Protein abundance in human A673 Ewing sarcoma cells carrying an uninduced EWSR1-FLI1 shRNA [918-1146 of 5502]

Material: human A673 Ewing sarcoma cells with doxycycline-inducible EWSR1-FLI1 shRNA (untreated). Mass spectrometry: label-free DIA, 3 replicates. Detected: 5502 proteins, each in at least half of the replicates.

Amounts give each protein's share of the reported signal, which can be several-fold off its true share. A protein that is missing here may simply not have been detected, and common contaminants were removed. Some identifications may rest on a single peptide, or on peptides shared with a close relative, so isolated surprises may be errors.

* PPME1, Protein phosphatase methylesterase 1 [Q9Y570]: 0.017%
* THOP1, Thimet oligopeptidase [P52888]: 0.017%
* MAGED2, Melanoma-associated antigen D2 [Q9UNF1]: 0.017%
* PAFAH1B3, Platelet-activating factor acetylhydrolase IB subunit alpha1 [Q15102]: 0.017%
* HMGCS1, Hydroxymethylglutaryl-CoA synthase, cytoplasmic [Q01581]: 0.017%
* PAPSS1, Bifunctional 3'-phosphoadenosine 5'-phosphosulfate synthase 1 [O43252]: 0.017%
* ADK, Adenosine kinase [P55263]: 0.017%
* ATP5PB, ATP synthase peripheral stalk subunit b, mitochondrial [P24539]: 0.017%
* SMCHD1, Structural maintenance of chromosomes flexible hinge domain-containing protein 1 [A6NHR9]: 0.017%
* CIRBP, Cold-inducible RNA-binding protein [Q14011]: 0.017%
* AIMP2, Aminoacyl tRNA synthase complex-interacting multifunctional protein 2 [Q13155]: 0.017%
* SPAG9, C-Jun-amino-terminal kinase-interacting protein 4 [O60271]: 0.017%
* PLD3, 5'-3' exonuclease PLD3 [Q8IV08]: 0.017%
* RAB14, Ras-related protein Rab-14 [P61106]: 0.017%
* CYFIP1, Cytoplasmic FMR1-interacting protein 1 [Q7L576]: 0.017%
* TOMM70, Mitochondrial import receptor subunit TOM70 [O94826]: 0.017%
* RAB2A, Ras-related protein Rab-2A [P61019]: 0.017%
* ATP5MG, ATP synthase F(0) complex subunit g, mitochondrial [O75964]: 0.017%
* ACTL6A, Actin-like protein 6A [O96019]: 0.017%
* IPO9, Importin-9 [Q96P70]: 0.017%
* UBAP2L, Ubiquitin-associated protein 2-like [Q14157]: 0.017%
* ELP1, Elongator complex protein 1 [O95163]: 0.017%
* OGDH, 2-oxoglutarate dehydrogenase complex component E1 [Q02218]: 0.017%
* SYNE2, Nesprin-2 [Q8WXH0]: 0.017%
* NOLC1, Nucleolar and coiled-body phosphoprotein 1 [Q14978]: 0.017%
* COL15A1, Collagen alpha-1(XV) chain [P39059]: 0.016%
* LBR, Delta(14)-sterol reductase LBR [Q14739]: 0.016%
* NLE1, Notchless protein homolog 1 [Q9NVX2]: 0.016%
* PGAM5, Serine/threonine-protein phosphatase PGAM5, mitochondrial [Q96HS1]: 0.016%
* EEA1, Early endosome antigen 1 [Q15075]: 0.016%
* NAPRT, Nicotinate phosphoribosyltransferase [Q6XQN6]: 0.016%
* HNRNPH2, Heterogeneous nuclear ribonucleoprotein H2 [P55795]: 0.016%
* PITRM1, Presequence protease, mitochondrial [Q5JRX3]: 0.016%
* TGFBI, Transforming growth factor-beta-induced protein ig-h3 [Q15582]: 0.016%
* AP2A2, AP-2 complex subunit alpha-2 [O94973]: 0.016%
* XRN1, 5'-3' exoribonuclease 1 [Q8IZH2]: 0.016%
* NCAPG, Condensin complex subunit 3 [Q9BPX3]: 0.016%
* TBCD, Tubulin-specific chaperone D [Q9BTW9]: 0.016%
* ATXN2L, Ataxin-2-like protein [Q8WWM7]: 0.016%
* SEC63, Translocation protein SEC63 homolog [Q9UGP8]: 0.016%
* PSMD5, 26S proteasome non-ATPase regulatory subunit 5 [Q16401]: 0.016%
* OAT, Ornithine aminotransferase, mitochondrial [P04181]: 0.016%
* SRP54, Signal recognition particle subunit SRP54 [P61011]: 0.016%
* BLMH, Bleomycin hydrolase [Q13867]: 0.016%
* PGRMC1, Membrane-associated progesterone receptor component 1 [O00264]: 0.016%
* KDM1A, Lysine-specific histone demethylase 1A [O60341]: 0.016%
* RELA, Transcription factor p65 [Q04206]: 0.016%
* TIPARP, Protein mono-ADP-ribosyltransferase TIPARP [Q7Z3E1]: 0.016%
* FDPS, Farnesyl pyrophosphate synthase [P14324]: 0.016%
* UFL1, E3 UFM1-protein ligase 1 [O94874]: 0.016%
* PSMD14, 26S proteasome non-ATPase regulatory subunit 14 [O00487]: 0.016%
* RALY, RNA-binding protein Raly [Q9UKM9]: 0.016%
* EIF2S3, Eukaryotic translation initiation factor 2 subunit 3 [P41091]: 0.016%
* CPSF1, Cleavage and polyadenylation specificity factor subunit 1 [Q10570]: 0.016%
* DEK, Protein DEK [P35659]: 0.016%
* LIMA1, LIM domain and actin-binding protein 1 [Q9UHB6]: 0.016%
* REM1, GTP-binding protein REM 1 [O75628]: 0.016%
* USP15, Ubiquitin carboxyl-terminal hydrolase 15 [Q9Y4E8]: 0.016%
* SRSF6, Serine/arginine-rich splicing factor 6 [Q13247]: 0.016%
* VAT1, Synaptic vesicle membrane protein VAT-1 homolog [Q99536]: 0.016%
* PKN2, Serine/threonine-protein kinase N2 [Q16513]: 0.016%
* SNRNP40, U5 small nuclear ribonucleoprotein 40 kDa protein [Q96DI7]: 0.016%
* UBE2I, SUMO-conjugating enzyme UBC9 [P63279]: 0.016%
* NLN, Neurolysin, mitochondrial [Q9BYT8]: 0.016%
* PSMD4, 26S proteasome non-ATPase regulatory subunit 4 [P55036]: 0.016%
* FDFT1, Squalene synthase [P37268]: 0.016%
* UBTF, Nucleolar transcription factor 1 [P17480]: 0.016%
* ARFGAP2, ADP-ribosylation factor GTPase-activating protein 2 [Q8N6H7]: 0.016%
* DHX16, Pre-mRNA-splicing factor ATP-dependent RNA helicase DHX16 [O60231]: 0.016%
* CPSF3, Cleavage and polyadenylation specificity factor subunit 3 [Q9UKF6]: 0.016%
* SRP72, Signal recognition particle subunit SRP72 [O76094]: 0.016%
* PRPF6, Pre-mRNA-processing factor 6 [O94906]: 0.016%
* DDX42, ATP-dependent RNA helicase DDX42 [Q86XP3]: 0.016%
* UCHL5, Ubiquitin carboxyl-terminal hydrolase isozyme L5 [Q9Y5K5]: 0.016%
* TES, Testin [Q9UGI8]: 0.015%
* PCDHGC4, Protocadherin gamma-C4 [Q9Y5F7]: 0.015%
* GOT1, Aspartate aminotransferase, cytoplasmic [P17174]: 0.015%
* GSN, Gelsolin [P06396]: 0.015%
* GTPBP4, GTP-binding protein 4 [Q9BZE4]: 0.015%
* RAB21, Ras-related protein Rab-21 [Q9UL25]: 0.015%
* DHCR7, 7-dehydrocholesterol reductase [Q9UBM7]: 0.015%
* STAT3, Signal transducer and activator of transcription 3 [P40763]: 0.015%
* TJP1, Tight junction protein 1 [Q07157]: 0.015%
* TUBAL3, Tubulin alpha chain-like 3 [A6NHL2]: 0.015%
* PSMD6, 26S proteasome non-ATPase regulatory subunit 6 [Q15008]: 0.015%
* TPP2, Tripeptidyl-peptidase 2 [P29144]: 0.015%
* SEC13, Protein SEC13 homolog [P55735]: 0.015%
* SYNE1, Nesprin-1 [Q8NF91]: 0.015%
* SNX1, Sorting nexin-1 [Q13596]: 0.015%
* NIBAN1, Protein Niban 1 [Q9BZQ8]: 0.015%
* ARAP1, Arf-GAP with Rho-GAP domain, ANK repeat and PH domain-containing protein 1 [Q96P48]: 0.015%
* USP9X, Ubiquitin carboxyl-terminal hydrolase 9X [Q93008]: 0.015%
* SPART, Spartin [Q8N0X7]: 0.015%
* CUL5, Cullin-5 [Q93034]: 0.015%
* GBF1, Golgi-specific brefeldin A-resistance guanine nucleotide exchange factor 1 [Q92538]: 0.015%
* PTMS, Parathymosin [P20962]: 0.015%
* CRKL, Crk-like protein [P46109]: 0.015%
* NUDCD1, NudC domain-containing protein 1 [Q96RS6]: 0.015%
* MAT2B, Methionine adenosyltransferase 2 subunit beta [Q9NZL9]: 0.015%
* DYNC1LI2, Cytoplasmic dynein 1 light intermediate chain 2 [O43237]: 0.015%
* PHYHD1, Phytanoyl-CoA dioxygenase domain-containing protein 1 [Q5SRE7]: 0.015%
* XPO7, Exportin-7 [Q9UIA9]: 0.015%
* VPS26A, Vacuolar protein sorting-associated protein 26A [O75436]: 0.015%
* AGPS, Alkyldihydroxyacetonephosphate synthase, peroxisomal [O00116]: 0.015%
* FAM167B, Protein FAM167B [Q9BTA0]: 0.015%
* ATP1B3, Sodium/potassium-transporting ATPase subunit beta-3 [P54709]: 0.015%
* FLNC, Filamin-C [Q14315]: 0.015%
* UBR1, E3 ubiquitin-protein ligase UBR1 [Q8IWV7]: 0.015%
* TOP2B, DNA topoisomerase 2-beta [Q02880]: 0.015%
* SH3GL1, Endophilin-A2 [Q99961]: 0.015%
* LMAN2, Vesicular integral-membrane protein VIP36 [Q12907]: 0.015%
* NADSYN1, Glutamine-dependent NAD(+) synthetase [Q6IA69]: 0.015%
* PRRC2C, Protein PRRC2C [Q9Y520]: 0.015%
* PSMD7, 26S proteasome non-ATPase regulatory subunit 7 [P51665]: 0.015%
* STMN1, Stathmin [P16949]: 0.015%
* PEPD, Xaa-Pro dipeptidase [P12955]: 0.015%
* RSU1, Ras suppressor protein 1 [Q15404]: 0.015%
* ECH1, Delta(3,5)-Delta(2,4)-dienoyl-CoA isomerase, mitochondrial [Q13011]: 0.015%
* ARPC3, Actin-related protein 2/3 complex subunit 3 [O15145]: 0.015%
* TMED10, Transmembrane emp24 domain-containing protein 10 [P49755]: 0.015%
* PPP6R3, Serine/threonine-protein phosphatase 6 regulatory subunit 3 [Q5H9R7]: 0.015%
* NPEPPS, Puromycin-sensitive aminopeptidase [P55786]: 0.015%
* PMVK, Phosphomevalonate kinase [Q15126]: 0.015%
* INF2, Inverted formin-2 [Q27J81]: 0.015%
* DNAJB4, DnaJ homolog subfamily B member 4 [Q9UDY4]: 0.015%
* CAMSAP2, Calmodulin-regulated spectrin-associated protein 2 [Q08AD1]: 0.015%
* NUP155, Nuclear pore complex protein Nup155 [O75694]: 0.015%
* ZNF326, DBIRD complex subunit ZNF326 [Q5BKZ1]: 0.015%
* PGM2, Phosphopentomutase [Q96G03]: 0.015%
* UBE2O, (E3-independent) E2 ubiquitin-conjugating enzyme [Q9C0C9]: 0.015%
* TOPBP1, DNA topoisomerase 2-binding protein 1 [Q92547]: 0.015%
* LANCL1, Glutathione S-transferase LANCL1 [O43813]: 0.015%
* WDR12, Ribosome biogenesis protein WDR12 [Q9GZL7]: 0.015%
* LAMA3, Laminin subunit alpha-3 [Q16787]: 0.015%
* GLOD4, Glyoxalase domain-containing protein 4 [Q9HC38]: 0.015%
* CCDC86, Coiled-coil domain-containing protein 86 [Q9H6F5]: 0.014%
* NCBP1, Nuclear cap-binding protein subunit 1 [Q09161]: 0.014%
* SMARCC1, SWI/SNF complex subunit SMARCC1 [Q92922]: 0.014%
* WDR77, Methylosome protein WDR77 [Q9BQA1]: 0.014%
* XPOT, Exportin-T [O43592]: 0.014%
* TIMM44, Mitochondrial import inner membrane translocase subunit TIM44 [O43615]: 0.014%
* SEC61G, Protein transport protein Sec61 subunit gamma [P60059]: 0.014%
* NAP1L4, Nucleosome assembly protein 1-like 4 [Q99733]: 0.014%
* TXLNA, Alpha-taxilin [P40222]: 0.014%
* HADH, Hydroxyacyl-coenzyme A dehydrogenase, mitochondrial [Q16836]: 0.014%
* SMAP, Small acidic protein [O00193]: 0.014%
* DRG1, Developmentally-regulated GTP-binding protein 1 [Q9Y295]: 0.014%
* CALD1, Caldesmon [Q05682]: 0.014%
* HACD3, Very-long-chain (3R)-3-hydroxyacyl-CoA dehydratase 3 [Q9P035]: 0.014%
* PFN2, Profilin-2 [P35080]: 0.014%
* CTTN, Src substrate cortactin [Q14247]: 0.014%
* NUP205, Nuclear pore complex protein Nup205 [Q92621]: 0.014%
* MOV10, Helicase MOV-10 [Q9HCE1]: 0.014%
* KALRN, Kalirin [O60229]: 0.014%
* CARS1, Cysteine--tRNA ligase, cytoplasmic [P49589]: 0.014%
* CAPNS1, Calpain small subunit 1 [P04632]: 0.014%
* SRCAP, Helicase SRCAP [Q6ZRS2]: 0.014%
* CLUH, Clustered mitochondria protein homolog [O75153]: 0.014%
* VILL, Villin-like protein [O15195]: 0.014%
* ANP32A, Acidic leucine-rich nuclear phosphoprotein 32 family member A [P39687]: 0.014%
* CNOT1, CCR4-NOT transcription complex subunit 1 [A5YKK6]: 0.014%
* TUBA4A, Tubulin alpha-4A chain [P68366]: 0.014%
* ANXA11, Annexin A11 [P50995]: 0.014%
* CHD3, Chromodomain-helicase-DNA-binding protein 3 [Q12873]: 0.014%
* OS9, Protein OS-9 [Q13438]: 0.014%
* DHX30, ATP-dependent RNA helicase DHX30 [Q7L2E3]: 0.014%
* DKC1, H/ACA ribonucleoprotein complex subunit DKC1 [O60832]: 0.014%
* GRWD1, Glutamate-rich WD repeat-containing protein 1 [Q9BQ67]: 0.014%
* ARPC1A, Actin-related protein 2/3 complex subunit 1A [Q92747]: 0.014%
* PITPNB, Phosphatidylinositol transfer protein beta isoform [P48739]: 0.014%
* TNKS1BP1, 182 kDa tankyrase-1-binding protein [Q9C0C2]: 0.014%
* ETFA, Electron transfer flavoprotein subunit alpha, mitochondrial [P13804]: 0.014%
* POGLUT3, Protein O-glucosyltransferase 3 [Q7Z4H8]: 0.014%
* CAPG, Macrophage-capping protein [P40121]: 0.014%
* PABPN1, Polyadenylate-binding protein 2 [Q86U42]: 0.014%
* DPYD, Dihydropyrimidine dehydrogenase [NADP(+)] [Q12882]: 0.014%
* NHLRC2, NHL repeat-containing protein 2 [Q8NBF2]: 0.014%
* GRHPR, Glyoxylate reductase/hydroxypyruvate reductase [Q9UBQ7]: 0.014%
* RAVER1, Ribonucleoprotein PTB-binding 1 [Q8IY67]: 0.014%
* PRPF40A, Pre-mRNA-processing factor 40 homolog A [O75400]: 0.014%
* TYMS, Thymidylate synthase [P04818]: 0.014%
* GTPBP1, GTP-binding protein 1 [O00178]: 0.014%
* BCAS3, BCAS3 microtubule associated cell migration factor [Q9H6U6]: 0.014%
* SLC1A5, Neutral amino acid transporter B(0) [Q15758]: 0.014%
* KANK3, KN motif and ankyrin repeat domain-containing protein 3 [Q6NY19]: 0.014%
* TBCB, Tubulin-folding cofactor B [Q99426]: 0.014%
* GSTM4, Glutathione S-transferase Mu 4 [Q03013]: 0.014%
* CBX5, Chromobox protein homolog 5 [P45973]: 0.014%
* MYOF, Myoferlin [Q9NZM1]: 0.014%
* UBXN1, UBX domain-containing protein 1 [Q04323]: 0.014%
* NDUFV1, NADH dehydrogenase [ubiquinone] flavoprotein 1, mitochondrial [P49821]: 0.014%
* TRIP6, Thyroid receptor-interacting protein 6 [Q15654]: 0.014%
* OSBP, Oxysterol-binding protein 1 [P22059]: 0.013%
* KIF23, Kinesin-like protein KIF23 [Q02241]: 0.013%
* COPZ1, Coatomer subunit zeta-1 [P61923]: 0.013%
* AIP, AH receptor-interacting protein [O00170]: 0.013%
* TMX3, Protein disulfide-isomerase TMX3 [Q96JJ7]: 0.013%
* SRPRB, Signal recognition particle receptor subunit beta [Q9Y5M8]: 0.013%
* CYCS, Cytochrome c [P99999]: 0.013%
* BCAT1, Branched-chain-amino-acid aminotransferase, cytosolic [P54687]: 0.013%
* SUB1, Activated RNA polymerase II transcriptional coactivator p15 [P53999]: 0.013%
* VPS29, Vacuolar protein sorting-associated protein 29 [Q9UBQ0]: 0.013%
* HDAC1, Histone deacetylase 1 [Q13547]: 0.013%
* SRSF2, Serine/arginine-rich splicing factor 2 [Q01130]: 0.013%
* EIF2AK2, Interferon-induced, double-stranded RNA-activated protein kinase [P19525]: 0.013%
* GNAI2, Guanine nucleotide-binding protein G(i) subunit alpha-2 [P04899]: 0.013%
* RRP12, RRP12-like protein [Q5JTH9]: 0.013%
* HM13, Signal peptide peptidase [Q8TCT9]: 0.013%
* SH3BP4, SH3 domain-binding protein 4 [Q9P0V3]: 0.013%
* RIF1, Telomere-associated protein RIF1 [Q5UIP0]: 0.013%
* CCAR1, Cell division cycle and apoptosis regulator protein 1 [Q8IX12]: 0.013%
* SEPHS1, Selenide, water dikinase 1 [P49903]: 0.013%
* GNAI3, Guanine nucleotide-binding protein G(i) subunit alpha-3 [P08754]: 0.013%
* MAGI3, Membrane-associated guanylate kinase, WW and PDZ domain-containing protein 3 [Q5TCQ9]: 0.013%
* PTPN11, Tyrosine-protein phosphatase non-receptor type 11 [Q06124]: 0.013%
* PML, Protein PML [P29590]: 0.013%
* IQGAP2, Ras GTPase-activating-like protein IQGAP2 [Q13576]: 0.013%
* STRBP, Spermatid perinuclear RNA-binding protein [Q96SI9]: 0.013%
* DUT, Deoxyuridine 5'-triphosphate nucleotidohydrolase, mitochondrial [P33316]: 0.013%
* XPNPEP1, Xaa-Pro aminopeptidase 1 [Q9NQW7]: 0.013%
* ARHGEF2, Rho guanine nucleotide exchange factor 2 [Q92974]: 0.013%
* KLC1, Kinesin light chain 1 [Q07866]: 0.013%
* APRT, Adenine phosphoribosyltransferase [P07741]: 0.013%
* ETFB, Electron transfer flavoprotein subunit beta [P38117]: 0.013%
* PDHA1, Pyruvate dehydrogenase E1 component subunit alpha, somatic form, mitochondrial [P08559]: 0.013%
* ATP6V1C1, V-type proton ATPase subunit C 1 [P21283]: 0.013%
* POLR2B, DNA-directed RNA polymerase II subunit RPB2 [P30876]: 0.013%
* KPNA1, Importin subunit alpha-5 [P52294]: 0.013%
* HSD17B4, Peroxisomal multifunctional enzyme type 2 [P51659]: 0.013%